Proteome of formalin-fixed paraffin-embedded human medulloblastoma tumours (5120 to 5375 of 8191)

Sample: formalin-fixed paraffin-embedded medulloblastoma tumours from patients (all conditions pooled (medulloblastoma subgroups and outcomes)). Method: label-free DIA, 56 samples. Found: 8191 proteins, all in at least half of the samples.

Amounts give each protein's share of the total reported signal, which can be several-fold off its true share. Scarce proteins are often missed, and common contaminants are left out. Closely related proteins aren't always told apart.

* SFXN5 (Sideroflexin-5) | 20 ppm, seen in 50 of 56
* GPRC5B (G-protein coupled receptor family C group 5 member B) | 20 ppm, seen in 49 of 56
* MRPL14 (Large ribosomal subunit protein uL14m) | 20 ppm, seen in 55 of 56
* C1orf122 (Uncharacterized protein C1orf122) | 20 ppm, seen in 40 of 56
* BICD2 (Protein bicaudal D homolog 2) | 20 ppm, seen in 55 of 56
* PPP1R13L (RelA-associated inhibitor) | 20 ppm, seen in 46 of 56
* SQOR (Sulfide:quinone oxidoreductase, mitochondrial) | 20 ppm, seen in 54 of 56
* AKAP13 (A-kinase anchor protein 13) | 20 ppm, seen in 53 of 56
* ZEB1 (Zinc finger E-box-binding homeobox 1) | 20 ppm, seen in 51 of 56
* MFSD10 (Major facilitator superfamily domain-containing protein 10) | 20 ppm
* EFEMP1 (EGF-containing fibulin-like extracellular matrix protein 1) | 20 ppm, seen in 49 of 56
* ZNF3 (Zinc finger protein 3) | 20 ppm, seen in 54 of 56
* ZNF668 (Zinc finger protein 668) | 20 ppm, seen in 55 of 56
* KCTD10 (BTB/POZ domain-containing adapter for CUL3-mediated RhoA degradation protein 3) | 20 ppm, seen in 44 of 56
* AKT1S1 (Proline-rich AKT1 substrate 1) | 20 ppm
* PAG1 (Phosphoprotein associated with glycosphingolipid-enriched microdomains 1) | 20 ppm, seen in 55 of 56
* ETFDH (Electron transfer flavoprotein-ubiquinone oxidoreductase, mitochondrial) | 20 ppm, seen in 53 of 56
* OPLAH (5-oxoprolinase) | 20 ppm, seen in 53 of 56
* ATG4B (Cysteine protease ATG4B) | 19 ppm, seen in 53 of 56
* ANKMY2 (Ankyrin repeat and MYND domain-containing protein 2) | 19 ppm, seen in 53 of 56
* PHYHIP (Phytanoyl-CoA hydroxylase-interacting protein) | 19 ppm, seen in 47 of 56
* KIF4A (Chromosome-associated kinesin KIF4A) | 19 ppm, seen in 51 of 56
* CYBRD1 (Plasma membrane ascorbate-dependent reductase CYBRD1) | 19 ppm, seen in 55 of 56
* GNA12 (Guanine nucleotide-binding protein subunit alpha-12) | 19 ppm, seen in 52 of 56
* WDR6 (tRNA (34-2'-O)-methyltransferase regulator WDR6) | 19 ppm, seen in 54 of 56
* SCAMP5 (Secretory carrier-associated membrane protein 5) | 19 ppm, seen in 49 of 56
* IMPDH1 (Inosine-5'-monophosphate dehydrogenase 1) | 19 ppm, seen in 53 of 56
* NFKBIA (NF-kappa-B inhibitor alpha) | 19 ppm, seen in 53 of 56
* PCDHGC3 (Protocadherin gamma-C3) | 19 ppm, seen in 54 of 56
* DVL2 (Segment polarity protein dishevelled homolog DVL-2) | 19 ppm, seen in 55 of 56
* CDH4 (Cadherin-4) | 19 ppm, seen in 45 of 56
* SPON2 (Spondin-2) | 19 ppm, seen in 47 of 56
* XRCC4 (DNA repair protein XRCC4) | 19 ppm, seen in 55 of 56
* CLN6 (Ceroid-lipofuscinosis neuronal protein 6) | 19 ppm, seen in 54 of 56
* DDX59 (Probable ATP-dependent RNA helicase DDX59) | 19 ppm, seen in 55 of 56
* MMRN1 (Multimerin-1) | 19 ppm, seen in 48 of 56
* PEX19 (Peroxisomal biogenesis factor 19) | 19 ppm, seen in 53 of 56
* IGLV3-10 (Immunoglobulin lambda variable 3-10) | 19 ppm, seen in 34 of 56
* TRIM32 (E3 ubiquitin-protein ligase TRIM32) | 19 ppm, seen in 53 of 56
* CCDC92B (Coiled-coil domain-containing 92B) | 19 ppm, seen in 44 of 56
* CKAP2 (Cytoskeleton-associated protein 2) | 19 ppm, seen in 52 of 56
* KBTBD2 (Kelch repeat and BTB domain-containing protein 2) | 19 ppm, seen in 55 of 56
* RALBP1 (RalA-binding protein 1) | 19 ppm, seen in 54 of 56
* GOLPH3L (Golgi phosphoprotein 3-like) | 19 ppm, seen in 55 of 56
* DCTN6 (Dynactin subunit 6) | 19 ppm, seen in 39 of 56
* KMT2C (Histone-lysine N-methyltransferase 2C) | 19 ppm, seen in 54 of 56
* SLC4A2 (Anion exchange protein 2) | 19 ppm, seen in 49 of 56
* GNG5 (Guanine nucleotide-binding protein G(I)/G(S)/G(O) subunit gamma-5) | 19 ppm, seen in 45 of 56
* TUBGCP4 (Gamma-tubulin complex component 4) | 19 ppm, seen in 55 of 56
* TMED8 (Protein TMED8) | 19 ppm
* CCDC71 (Coiled-coil domain-containing protein 71) | 19 ppm, seen in 55 of 56
* MON1A (Vacuolar fusion protein MON1 homolog A) | 19 ppm, seen in 54 of 56
* ARHGEF10L (Rho guanine nucleotide exchange factor 10-like protein) | 19 ppm, seen in 53 of 56
* PRMT2 (Protein arginine N-methyltransferase 2) | 19 ppm, seen in 54 of 56
* SIRPA (Tyrosine-protein phosphatase non-receptor type substrate 1) | 19 ppm, seen in 39 of 56
* BRI3BP (BRI3-binding protein) | 19 ppm, seen in 39 of 56
* MRM3 (rRNA methyltransferase 3, mitochondrial) | 19 ppm, seen in 54 of 56
* SETD1B (Histone-lysine N-methyltransferase SETD1B) | 19 ppm, seen in 53 of 56
* DNAJB5 (DnaJ homolog subfamily B member 5) | 19 ppm, seen in 52 of 56
* MRPL48 (Large ribosomal subunit protein mL48) | 19 ppm, seen in 55 of 56
* TTC21B (Tetratricopeptide repeat protein 21B) | 19 ppm, seen in 51 of 56
* COX19 (Cytochrome c oxidase assembly protein COX19) | 19 ppm, seen in 48 of 56
* TSC22D3 (TSC22 domain family protein 3) | 19 ppm, seen in 51 of 56
* TRPT1 (tRNA 2'-phosphotransferase 1) | 19 ppm, seen in 54 of 56
* DIMT1 (Dimethyladenosine transferase) | 19 ppm
* NUDT8 (Mitochondrial coenzyme A diphosphatase NUDT8) | 19 ppm, seen in 51 of 56
* INSR (Insulin receptor) | 19 ppm, seen in 52 of 56
* TMCC1 (Transmembrane and coiled-coil domains protein 1) | 19 ppm, seen in 53 of 56
* DAGLB (Diacylglycerol lipase-beta) | 19 ppm, seen in 53 of 56
* TBPL1 (TATA box-binding protein-like 1) | 19 ppm, seen in 53 of 56
* SMTN (Smoothelin) | 19 ppm, seen in 55 of 56
* KIN (DNA/RNA-binding protein KIN17) | 19 ppm, seen in 54 of 56
* UQCC1 (Ubiquinol-cytochrome c reductase complex assembly factor 1) | 19 ppm, seen in 54 of 56
* P3H3 (Prolyl 3-hydroxylase 3) | 19 ppm, seen in 35 of 56
* NT5DC1 (5'-nucleotidase domain-containing protein 1) | 19 ppm, seen in 55 of 56
* MBD2 (Methyl-CpG-binding domain protein 2) | 19 ppm, seen in 53 of 56
* C19orf53 (Leydig cell tumor 10 kDa protein homolog) | 19 ppm, seen in 55 of 56
* PRKCI (Protein kinase C iota type) | 19 ppm
* EIF4E2 (Eukaryotic translation initiation factor 4E type 2) | 19 ppm, seen in 54 of 56
* MRPS18B (Small ribosomal subunit protein mS40) | 19 ppm
* STX18 (Syntaxin-18) | 19 ppm
* ARG1 (Arginase-1) | 19 ppm, seen in 54 of 56
* HPS6 (BLOC-2 complex member HPS6) | 19 ppm, seen in 53 of 56
* PLXND1 (Plexin-D1) | 19 ppm, seen in 54 of 56
* PRPF40B (Pre-mRNA-processing factor 40 homolog B) | 19 ppm, seen in 52 of 56
* MXRA7 (Matrix-remodeling-associated protein 7) | 19 ppm, seen in 54 of 56
* ZNF280C (Zinc finger protein 280C) | 19 ppm, seen in 54 of 56
* NOL10 (Nucleolar protein 10) | 19 ppm, seen in 53 of 56
* ZNF445 (Zinc finger protein 445) | 19 ppm, seen in 53 of 56
* BAG5 (BAG family molecular chaperone regulator 5) | 19 ppm, seen in 49 of 56
* TMUB1 (Transmembrane and ubiquitin-like domain-containing protein 1) | 19 ppm, seen in 46 of 56
* ZBTB33 (Transcriptional regulator Kaiso) | 19 ppm, seen in 53 of 56
* MIPEP (Mitochondrial intermediate peptidase) | 19 ppm
* URB1 (Nucleolar pre-ribosomal-associated protein 1) | 19 ppm, seen in 53 of 56
* CNTNAP2 (Contactin-associated protein-like 2) | 19 ppm, seen in 48 of 56
* ESRRG (Estrogen-related receptor gamma) | 19 ppm, seen in 48 of 56
* TSPYL1 (Testis-specific Y-encoded-like protein 1) | 19 ppm, seen in 40 of 56
* HEATR5B (HEAT repeat-containing protein 5B) | 19 ppm, seen in 54 of 56
* PCMTD1 (Protein-L-isoaspartate O-methyltransferase domain-containing protein 1) | 19 ppm, seen in 50 of 56
* NMNAT3 (Nicotinamide/nicotinic acid mononucleotide adenylyltransferase 3) | 19 ppm, seen in 48 of 56
* DCTN5 (Dynactin subunit 5) | 19 ppm, seen in 52 of 56
* ZMIZ1 (Zinc finger MIZ domain-containing protein 1) | 19 ppm, seen in 49 of 56
* GCC1 (GRIP and coiled-coil domain-containing protein 1) | 19 ppm, seen in 51 of 56
* CAV1 (Caveolin-1) | 19 ppm, seen in 55 of 56
* LMO7 (LIM domain only protein 7) | 19 ppm, seen in 52 of 56
* ANKZF1 (tRNA endonuclease ANKZF1) | 19 ppm
* KAT14 (Cysteine-rich protein 2-binding protein) | 19 ppm, seen in 52 of 56
* MRPL2 (Large ribosomal subunit protein uL2m) | 19 ppm, seen in 55 of 56
* CPSF4 (Cleavage and polyadenylation specificity factor subunit 4) | 19 ppm
* ZNF618 (Zinc finger protein 618) | 19 ppm, seen in 55 of 56
* POLR1E (DNA-directed RNA polymerase I subunit RPA49) | 19 ppm
* CEP131 (Centrosomal protein of 131 kDa) | 19 ppm, seen in 53 of 56
* TLE2 (Transducin-like enhancer protein 2) | 19 ppm, seen in 47 of 56
* GABRB3 (Gamma-aminobutyric acid receptor subunit beta-3) | 19 ppm, seen in 47 of 56
* LINGO2 (Leucine-rich repeat and immunoglobulin-like domain-containing nogo receptor-interacting protein 2) | 19 ppm, seen in 35 of 56
* NOP53 (Ribosome biogenesis protein NOP53) | 19 ppm, seen in 52 of 56
* EGFR (Epidermal growth factor receptor) | 19 ppm, seen in 49 of 56
* GLCCI1 (Glucocorticoid-induced transcript 1 protein) | 19 ppm, seen in 52 of 56
* LRRFIP2 (Leucine-rich repeat flightless-interacting protein 2) | 19 ppm, seen in 55 of 56
* IKBKG (NF-kappa-B essential modulator) | 19 ppm, seen in 37 of 56
* MCM3AP (Germinal-center associated nuclear protein) | 19 ppm
* PEX6 (Peroxisomal ATPase PEX6) | 19 ppm, seen in 38 of 56
* FKBP7 (Peptidyl-prolyl cis-trans isomerase FKBP7) | 19 ppm, seen in 50 of 56
* CDR2L (Cerebellar degeneration-related protein 2-like) | 19 ppm, seen in 52 of 56
* PPP2R2D (Serine/threonine-protein phosphatase 2A 55 kDa regulatory subunit B delta isoform) | 19 ppm, seen in 51 of 56
* RAB27A (Ras-related protein Rab-27A) | 19 ppm, seen in 53 of 56
* GOLGA5 (Golgin subfamily A member 5) | 19 ppm
* CNOT4 (CCR4-NOT transcription complex subunit 4) | 19 ppm, seen in 53 of 56
* ARMC9 (LisH domain-containing protein ARMC9) | 18 ppm, seen in 52 of 56
* ABL2 (Tyrosine-protein kinase ABL2) | 18 ppm, seen in 54 of 56
* MYD88 (Myeloid differentiation primary response protein MyD88) | 18 ppm, seen in 55 of 56
* LRFN1 (Leucine-rich repeat and fibronectin type III domain-containing protein 1) | 18 ppm, seen in 51 of 56
* ABCB1 (ATP-dependent translocase ABCB1) | 18 ppm, seen in 50 of 56
* NFKBIB (NF-kappa-B inhibitor beta) | 18 ppm, seen in 36 of 56
* NEMP1 (Nuclear envelope integral membrane protein 1) | 18 ppm, seen in 49 of 56
* GALNS (N-acetylgalactosamine-6-sulfatase) | 18 ppm, seen in 54 of 56
* CERS6 (Ceramide synthase 6) | 18 ppm, seen in 52 of 56
* C9orf78 (Splicing factor C9orf78) | 18 ppm, seen in 55 of 56
* DNAJB14 (DnaJ homolog subfamily B member 14) | 18 ppm, seen in 52 of 56
* C1orf52 (UPF0690 protein C1orf52) | 18 ppm, seen in 54 of 56
* WDR45 (WD repeat domain phosphoinositide-interacting protein 4) | 18 ppm, seen in 54 of 56
* SPECC1 (Cytospin-B) | 18 ppm, seen in 55 of 56
* CDK17 (Cyclin-dependent kinase 17) | 18 ppm, seen in 54 of 56
* PI4KB (Phosphatidylinositol 4-kinase beta) | 18 ppm
* ITGA2 (Integrin alpha-2) | 18 ppm, seen in 53 of 56
* BBS7 (BBSome complex member BBS7) | 18 ppm, seen in 55 of 56
* NFRKB (Nuclear factor related to kappa-B-binding protein) | 18 ppm, seen in 53 of 56
* GTPBP3 (5-taurinomethyluridine-[tRNA] synthase subunit GTPB3, mitochondrial) | 18 ppm, seen in 55 of 56
* IKBKB (Inhibitor of nuclear factor kappa-B kinase subunit beta) | 18 ppm, seen in 51 of 56
* RASIP1 (Ras-interacting protein 1) | 18 ppm, seen in 55 of 56
* MTG1 (Mitochondrial ribosome-associated GTPase 1) | 18 ppm, seen in 53 of 56
* KAT5 (Histone acetyltransferase KAT5) | 18 ppm, seen in 54 of 56
* CELF6 (CUGBP Elav-like family member 6) | 18 ppm, seen in 36 of 56
* TENM3 (Teneurin-3) | 18 ppm, seen in 38 of 56
* GGT7 (Glutathione hydrolase 7) | 18 ppm, seen in 53 of 56
* SLC35A4 (SLC35A4 upstream open reading frame protein) | 18 ppm, seen in 55 of 56
* NUDT6 (Nucleoside diphosphate-linked moiety X motif 6) | 18 ppm, seen in 54 of 56
* RASSF2 (Ras association domain-containing protein 2) | 18 ppm, seen in 49 of 56
* PARG (Poly(ADP-ribose) glycohydrolase) | 18 ppm, seen in 55 of 56
* TTI1 (TELO2-interacting protein 1 homolog) | 18 ppm, seen in 54 of 56
* MRPS15 (Small ribosomal subunit protein uS15m) | 18 ppm
* AP4M1 (AP-4 complex subunit mu-1) | 18 ppm, seen in 55 of 56
* CRYBG3 (Very large A-kinase anchor protein) | 18 ppm, seen in 42 of 56
* ZFYVE16 (Zinc finger FYVE domain-containing protein 16) | 18 ppm, seen in 52 of 56
* GGCX (Vitamin K-dependent gamma-carboxylase) | 18 ppm, seen in 50 of 56
* OGFOD3 (2-oxoglutarate and iron-dependent oxygenase domain-containing protein 3) | 18 ppm, seen in 55 of 56
* ASIC1 (Acid-sensing ion channel 1) | 18 ppm, seen in 45 of 56
* ARL6 (ADP-ribosylation factor-like protein 6) | 18 ppm
* COX7C (Cytochrome c oxidase subunit 7C, mitochondrial) | 18 ppm, seen in 51 of 56
* PLA2G6 (85/88 kDa calcium-independent phospholipase A2) | 18 ppm
* STK38 (Serine/threonine-protein kinase 38) | 18 ppm
* IGHV1-2 (Immunoglobulin heavy variable 1-2) | 18 ppm, seen in 30 of 56
* BSN (Protein bassoon) | 18 ppm, seen in 53 of 56
* FAM20B (Glycosaminoglycan xylosylkinase) | 18 ppm
* TMEM132A (Transmembrane protein 132A) | 18 ppm, seen in 53 of 56
* ZNF709 (Zinc finger protein 709) | 18 ppm, seen in 52 of 56
* TDG (G/T mismatch-specific thymine DNA glycosylase) | 18 ppm, seen in 39 of 56
* GNB5 (Guanine nucleotide-binding protein subunit beta-5) | 18 ppm, seen in 50 of 56
* CA14 (Carbonic anhydrase 14) | 18 ppm, seen in 39 of 56
* MEF2D (Myocyte-specific enhancer factor 2D) | 18 ppm, seen in 54 of 56
* RCC1L (RCC1-like G exchanging factor-like protein) | 18 ppm, seen in 54 of 56
* COL21A1 (Collagen alpha-1(XXI) chain) | 18 ppm, seen in 37 of 56
* ABCD1 (ATP-binding cassette sub-family D member 1) | 18 ppm, seen in 46 of 56
* KIAA0513 (Uncharacterized protein KIAA0513) | 18 ppm, seen in 48 of 56
* LPCAT2 (Lysophosphatidylcholine acyltransferase 2) | 18 ppm, seen in 48 of 56
* SPC24 (Kinetochore protein Spc24) | 18 ppm, seen in 52 of 56
* ATP2C1 (Calcium-transporting ATPase type 2C member 1) | 18 ppm, seen in 52 of 56
* QTRT2 (Queuine tRNA-ribosyltransferase accessory subunit 2) | 18 ppm, seen in 53 of 56
* PIK3R2 (Phosphatidylinositol 3-kinase regulatory subunit beta) | 18 ppm, seen in 53 of 56
* BORCS8 (BLOC-1-related complex subunit 8) | 18 ppm, seen in 53 of 56
* HDAC5 (Histone deacetylase 5) | 18 ppm, seen in 51 of 56
* LAMTOR4 (Ragulator complex protein LAMTOR4) | 18 ppm, seen in 54 of 56
* CIC (Protein capicua homolog) | 18 ppm, seen in 54 of 56
* FBXL12 (F-box/LRR-repeat protein 12) | 18 ppm, seen in 43 of 56
* PXN (Paxillin) | 18 ppm
* UBASH3B (Ubiquitin-associated and SH3 domain-containing protein B) | 18 ppm, seen in 53 of 56
* NHSL2 (NHS-like protein 2) | 18 ppm, seen in 54 of 56
* ENO3 (Beta-enolase) | 18 ppm, seen in 42 of 56
* TDRD3 (Tudor domain-containing protein 3) | 18 ppm, seen in 55 of 56
* ERAL1 (GTPase Era, mitochondrial) | 18 ppm, seen in 53 of 56
* RABAC1 (Prenylated Rab acceptor protein 1) | 18 ppm, seen in 38 of 56
* ZNF292 (Zinc finger protein 292) | 18 ppm, seen in 52 of 56
* BEND3 (BEN domain-containing protein 3) | 18 ppm, seen in 53 of 56
* TDP2 (Tyrosyl-DNA phosphodiesterase 2) | 18 ppm, seen in 53 of 56
* DHPS (Deoxyhypusine synthase) | 18 ppm, seen in 54 of 56
* CUL9 (Cullin-9) | 18 ppm, seen in 54 of 56
* ABHD4 ((Lyso)-N-acylphosphatidylethanolamine lipase) | 18 ppm, seen in 52 of 56
* DXO (Decapping and exoribonuclease protein) | 18 ppm, seen in 52 of 56
* ZNF830 (Zinc finger protein 830) | 18 ppm, seen in 52 of 56
* POLR3D (DNA-directed RNA polymerase III subunit RPC4) | 18 ppm, seen in 54 of 56
* RALGAPA2 (Ral GTPase-activating protein subunit alpha-2) | 18 ppm, seen in 51 of 56
* PTDSS1 (Phosphatidylserine synthase 1) | 18 ppm, seen in 40 of 56
* ZSWIM8 (Zinc finger SWIM domain-containing protein 8) | 18 ppm, seen in 55 of 56
* LENG8 (Leukocyte receptor cluster member 8) | 18 ppm, seen in 55 of 56
* DGKE (Diacylglycerol kinase epsilon) | 18 ppm, seen in 46 of 56
* PDGFRB (Platelet-derived growth factor receptor beta) | 18 ppm, seen in 55 of 56
* CERS2 (Ceramide synthase 2) | 18 ppm, seen in 55 of 56
* PTGS1 (Prostaglandin G/H synthase 1) | 18 ppm, seen in 48 of 56
* ATXN3 (Ataxin-3) | 18 ppm, seen in 49 of 56
* KCNA5 (Potassium voltage-gated channel subfamily A member 5) | 18 ppm, seen in 36 of 56
* SCG3 (Secretogranin-3) | 18 ppm, seen in 53 of 56
* MRPL28 (Large ribosomal subunit protein bL28m) | 18 ppm, seen in 53 of 56
* TBC1D7 (TBC1 domain family member 7) | 18 ppm, seen in 53 of 56
* TAF5L (TAF5-like RNA polymerase II p300/CBP-associated factor-associated factor 65 kDa subunit 5L) | 18 ppm, seen in 55 of 56
* PRRT1 (Proline-rich transmembrane protein 1) | 18 ppm, seen in 39 of 56
* RMND5A (E3 ubiquitin-protein transferase RMND5A) | 18 ppm, seen in 53 of 56
* ZNF189 (Zinc finger protein 189) | 18 ppm, seen in 55 of 56
* IFT140 (Intraflagellar transport protein 140 homolog) | 18 ppm, seen in 54 of 56
* TAF6 (Transcription initiation factor TFIID subunit 6) | 18 ppm
* SHANK2 (SH3 and multiple ankyrin repeat domains protein 2) | 18 ppm, seen in 44 of 56
* INTS7 (Integrator complex subunit 7) | 18 ppm
* GUCY1B1 (Guanylate cyclase soluble subunit beta-1) | 18 ppm, seen in 53 of 56
* ESS2 (Splicing factor ESS-2 homolog) | 18 ppm, seen in 54 of 56
* CPLX2 (Complexin-2) | 18 ppm, seen in 53 of 56
* MTURN (Maturin) | 18 ppm, seen in 52 of 56
* R3HCC1 (R3H and coiled-coil domain-containing protein 1) | 18 ppm, seen in 39 of 56
* RFTN1 (Raftlin) | 18 ppm
* TOP3A (DNA topoisomerase 3-alpha) | 18 ppm, seen in 51 of 56
* ABTB3 (Ankyrin repeat- and BTB/POZ domain-containing protein 3) | 18 ppm, seen in 43 of 56
* GINS2 (DNA replication complex GINS protein PSF2) | 18 ppm, seen in 48 of 56
* NUP42 (Nucleoporin NUP42) | 18 ppm, seen in 53 of 56
* GGA2 (ADP-ribosylation factor-binding protein GGA2) | 18 ppm, seen in 36 of 56
* IRAK4 (Interleukin-1 receptor-associated kinase 4) | 18 ppm, seen in 47 of 56
* GRM1 (Metabotropic glutamate receptor 1) | 18 ppm, seen in 42 of 56
* DCAF16 (DDB1- and CUL4-associated factor 16) | 18 ppm, seen in 52 of 56
* LIMK1 (LIM domain kinase 1) | 18 ppm, seen in 51 of 56
* PCDHB5 (Protocadherin beta-5) | 18 ppm, seen in 40 of 56
* KMT2D (Histone-lysine N-methyltransferase 2D) | 18 ppm, seen in 55 of 56
* DDR1 (Epithelial discoidin domain-containing receptor 1) | 18 ppm, seen in 49 of 56
* B4GALT7 (Beta-1,4-galactosyltransferase 7) | 18 ppm, seen in 53 of 56
* ATPAF2 (ATP synthase mitochondrial F1 complex assembly factor 2) | 18 ppm, seen in 38 of 56
* BOD1 (Biorientation of chromosomes in cell division protein 1) | 18 ppm, seen in 49 of 56
* UTP25 (U3 small nucleolar RNA-associated protein 25 homolog) | 18 ppm, seen in 55 of 56
* NOP14 (Nucleolar protein 14) | 18 ppm, seen in 55 of 56
* SIPA1 (Signal-induced proliferation-associated protein 1) | 18 ppm, seen in 54 of 56
* SEPHS2 (Selenide, water dikinase 2) | 18 ppm, seen in 54 of 56